Title: Syntaxin-binding protein 1 (stxbp1a) in Danio rerio

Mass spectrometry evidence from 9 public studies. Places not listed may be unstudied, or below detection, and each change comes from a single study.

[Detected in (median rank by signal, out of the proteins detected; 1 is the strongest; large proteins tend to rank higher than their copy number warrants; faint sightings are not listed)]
tectum and habenula; #42 of 720 (1 study)
telencephalon; #66 of 700 (1 study)
medulla oblongata; #79 of 580 (1 study)
eye; #220 of 1700 (2 studies, 150 to 280)
larval trunk; #1900 of 5700 (1 study)
embryo; #1000 of 1500 (1 study)
larva; #1800 of 3700 (2 studies, 330 to 3200)
atrium; #2600 of 5300 (1 study)

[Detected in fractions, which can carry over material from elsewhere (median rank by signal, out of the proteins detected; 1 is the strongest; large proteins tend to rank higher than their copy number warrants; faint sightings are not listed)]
retina photoreceptors, outer segments; #44 of 1000 (1 study)
brain, myelin; #33 of 480 (1 study)